## Bacillus subtilis ylyB Uncharacterized RNA pseudouridine synthase YlyB

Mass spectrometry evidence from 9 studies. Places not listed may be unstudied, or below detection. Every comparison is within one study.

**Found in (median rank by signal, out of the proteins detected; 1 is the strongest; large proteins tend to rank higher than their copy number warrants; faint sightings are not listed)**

• cultured cells — no. 600 of 1700 (6 studies, 400 to 830)
• pellicle biofilm — no. 740 of 2500 (1 study)
• spores — no. 550 of 1300 (1 study)
• spores and germinating cells — no. 790 of 1500 (1 study)

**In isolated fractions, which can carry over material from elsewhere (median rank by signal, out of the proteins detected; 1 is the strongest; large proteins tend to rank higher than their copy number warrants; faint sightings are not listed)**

• cultured cells, soluble fraction — no. 360 of 1700 (1 study)

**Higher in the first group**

• Bacillus subtilis cultures grown in LB medium at 37 °C | ymcA deletion vs wild type, before heat shock | 1.9× (n=3)
• Bacillus subtilis 168 cells grown in LB | ymcA deletion vs wild type, late exponential phase | 1.8× (n=4)
• Bacillus subtilis 168 cells grown in LB | ymcA deletion vs (p)ppGpp0 parent, late exponential phase | 1.9× (n=4)

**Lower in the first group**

• Bacillus subtilis 168 cells grown in LB | transition phase vs late exponential phase, wild type | 1.7× (n=4)
• pellicle biofilm of Bacillus subtilis NCIB 3610 | 20 h vs 8 h of biofilm growth | 1.7× (n=3)
• pellicle biofilm of Bacillus subtilis NCIB 3610 | 32 h vs 8 h of biofilm growth | 1.8× (n=3)